**JJJ1 (J protein JJJ1) in Saccharomyces cerevisiae**

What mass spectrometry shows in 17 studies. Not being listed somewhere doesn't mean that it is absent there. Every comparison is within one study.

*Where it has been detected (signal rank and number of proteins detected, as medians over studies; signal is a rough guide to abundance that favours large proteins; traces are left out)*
- cultured cells	rank 2400 of 4100 (13 studies, middle half 2300 to 2700)

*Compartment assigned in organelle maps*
- cytosol (UniProt gives nucleus)	yeast cells

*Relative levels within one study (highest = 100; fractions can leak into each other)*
- fractions of cultured cells: ER membranes, Rtn1 immunoisolation 100, carbonate-washed membranes 41, crude membranes 35, whole 16

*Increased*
- Saccharomyces cerevisiae cells; 2 h recovery vs YPE growth, wild type: 1.6× (n=3)

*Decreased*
- clarified lysate of Saccharomyces cerevisiae BY4742 cells from log-phase culture; desiccated and rehydrated soluble fraction vs total lysate: 3.8× (n=3)

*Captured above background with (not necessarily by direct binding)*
- anti-FLAG pull-downs from Saccharomyces cerevisiae cells; FLAG-tagged Jlp2 pull-down vs HA-tagged Jlp2 control: 5.7× (n=4)

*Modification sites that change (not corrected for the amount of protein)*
- S393 phosphorylation (P53863): Saccharomyces cerevisiae cells grown in synthetic dextrose complete medium; rapamycin for 1 h vs untreated, in npr1 deletion cells: 1.8× lower (n=3)
- S476 phosphorylation (P53863): Saccharomyces cerevisiae BY4741 cells; starvation vs exponential growth: 12× lower (n=2)
- T504 phosphorylation (P53863): Saccharomyces cerevisiae cells grown in SD medium; 8 days of starvation vs exponential growth, both untreated: quantified only in exponential untreated (n=3)
- T504 phosphorylation (P53863): Saccharomyces cerevisiae BY4741 cells; starvation vs exponential growth: 3.8× lower (n=2)